Title: Protein GLUTELIN PRECURSOR ACCUMULATION 3 (GPA3), Oryza sativa [Q10AZ7]

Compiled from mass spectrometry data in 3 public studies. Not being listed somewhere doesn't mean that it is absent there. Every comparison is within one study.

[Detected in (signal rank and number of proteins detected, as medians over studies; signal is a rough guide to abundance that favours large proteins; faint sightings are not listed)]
- seed — rank 1700 of 6000 (1 study)
- leaf — rank 2400 of 7500 (3 studies, 2000 to 5000)
- leaf (Oryza sativa with Magnaporthe oryzae) — rank 1600 of 2300 (1 study)

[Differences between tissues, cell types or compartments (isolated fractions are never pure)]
- seed vs leaf [Oryza sativa]: 1.5× higher (n=3)